At1g29060 (Bet1-like protein At1g29060), Arabidopsis thaliana [Q8L9S0]

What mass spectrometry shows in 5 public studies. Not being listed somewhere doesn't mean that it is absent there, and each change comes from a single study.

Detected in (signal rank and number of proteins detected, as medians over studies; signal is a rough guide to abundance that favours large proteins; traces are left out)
- whole plant — no. 3300 of 7300 (2 studies, 1900 to 4600)
- seed — no. 4800 of 7800 (1 study)

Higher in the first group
- Arabidopsis thaliana plants | nitrogen starvation vs control with nitrogen, in atg5 knockout | 2x (n=4)

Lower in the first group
- seeds of Arabidopsis thaliana accession Col-0 | imbibed (48 h) vs after-ripened seeds, monosomal fraction | 5.8x (n=3)